Title: YqaJ domain-containing protein (LOC112533016), Gallus gallus

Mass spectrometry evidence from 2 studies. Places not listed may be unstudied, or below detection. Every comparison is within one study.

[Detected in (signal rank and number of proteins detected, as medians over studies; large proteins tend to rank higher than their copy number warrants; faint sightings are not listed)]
• bursa of Fabricius (Gallus gallus with Reticuloendotheliosis virus) — #3200 of 5600 (1 study)

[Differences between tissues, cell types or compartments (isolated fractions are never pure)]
• migrasomes (collagen) vs cell body, in Gallus gallus embryo cells: 1.7× lower (n=3)
• migrasomes (trypsin) vs cell body, in Gallus gallus embryo cells: 1.8× lower (n=2)